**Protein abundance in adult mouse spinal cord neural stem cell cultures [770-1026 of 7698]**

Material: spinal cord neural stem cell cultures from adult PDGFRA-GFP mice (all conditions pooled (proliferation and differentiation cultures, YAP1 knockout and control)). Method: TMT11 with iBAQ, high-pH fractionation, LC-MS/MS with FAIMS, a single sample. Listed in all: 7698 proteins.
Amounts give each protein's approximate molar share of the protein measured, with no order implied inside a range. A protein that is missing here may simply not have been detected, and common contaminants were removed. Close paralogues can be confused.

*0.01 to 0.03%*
• Abat
• Abce1
• Abracl
• Acaa2
• Acat2
• Aco1
• Acsbg1
• Acsf2
• Acss2
• Actr1a
• Actr1b
• Adcyap1r1
• Adk
• Adss2
• Aimp1
• Aldh18a1
• Aldh7a1
• Ap1g1
• Ap2m1
• Arhgdia
• Arl1
• Arl2
• Arl3
• Arl6ip1
• Arxes2/Arxes1
• Asah1
• Asf1a
• Asns
• Atad3a
• Atp1b2
• Atp5mk
• Bin1
• Bola2
• Bpnt1
• Btf3l4
• Capn2
• Carhsp1
• Cbfb
• Cd9
• Cdc26
• Cdipt
• Celf1
• Chmp1a
• Chmp5
• Ckap4
• Clic4
• Cltb
• Cnpy2
• Cnrip1
• Copa
• Copb2
• Cops4
• Cops5
• Cops6
• Cox20
• Csde1
• Cse1l
• Ctnnb1
• Ctps1
• D8Ertd738e
• Dad1
• Dctn5
• Ddx19a
• Ddx41
• Ddx6
• Dhcr7
• Dnajc19
• Dnm2
• Dpm1
• Drg2
• Dut
• Eci1
• Eci2
• Edf1
• Eef1e1
• Eif3d
• Eif3g
• Eif3h
• Eif3j1/Eif3j2
• Eif3k
• Eif4g1
• Eif4h
• Eif5
• Emc2
• Emc8
• Eprs1
• Ergic1
• Esd
• Etfa
• Fbxo30
• Fermt2
• Fkbp2
• Flna
• Fnbp1l
• Fth1
• Fundc2
• Galk1
• Gamt
• Gart
• Gdi1
• Glg1
• Glrx2
• Gmpr
• Gng5
• Gns
• Grhpr
• Gspt1
• Gsto1
• Hacd3
• Hdgf
• Hdhd2
• Hdlbp
• Hm13
• Hnrnpdl
• Hsd17b10
• Hsdl2
• Hyou1
• Ipo5
• Ipo7
• Ipo9
• Ist1
• Khdrbs1
• Kpna2
• Lars1
• Lrpap1
• Lrpprc
• Lss
• Lta4h
• Mapk3
• Mars1
• Mcm3
• Mcm4
• Mcm7
• Mcrip1
• Micos10
• Micos13
• Mpc1
• Mpv17
• Mrpl12
• Mrpl17
• Mrpl43
• Mrpl47
• Mrpl51
• Mtarc2
• Mtatp8
• Mthfd1l
• Mybbp1a
• Myo6
• Naa15
• Naa50
• Nap1l4
• Nars1
• Nasp
• Ndrg3
• Ndufa12
• Ndufa13
• Ndufa8
• Ndufab1
• Ndufb1
• Ndufb4
• Ndufs3
• Ndufs8
• Necap2
• Nherf1
• Nt5c
• Nucks1
• Nudc
• Nup93
• Ogdh
• Papss1
• Pck2
• Pdap1
• Pdhx
• Pfdn2
• Plpbp
• Polr2h
• Ppa1
• Ppil1
• Ppp1r11
• Prep
• Prpf31
• Psmb5
• Psmd11
• Psmd6
• Psme3ip1
• Psph
• Ptn
• Puf60
• Pycr2
• Pycr3
• Rab21
• Rangap1
• Rap1gds1
• Rap2b
• Rars1
• Rbm39
• Rcc1
• Rdh11
• Rdx
• Rfc4
• Rhoc
• Rida
• Rif1
• Rpa1
• Rrbp1
• Rrm1
• Rtcb
• Rtn4
• Sar1b
• Scpep1
• Sec11c
• Sec22b
• Sec61a1
• Serf2
• Sh3bgrl
• Sh3glb1
• Skic8
• Slc27a1
• Slc7a6
• Smoc1
• Snrpf
• Snx2
• Snx6
• Sparc
• Sptan1
• Sptbn1
• Srp9
• Srrt
• Srsf11
• Srsf5
• Ssr1
• Stx12
• Surf4
• Tex10
• Timm50
• Tmed7
• Tmem109
• Tmem205
• Tmpo
• Tmx1
• Tnik
• Top1
• Tpm3
• Trap1
• Trim59
• Txndc17
• U2af1
• Ube2v1
• Ubl4a
• Uchl5
• Umps
• Usp14
• Vars1
• Vps26b
• Wbp2
• Xpnpep1
• Zmpste24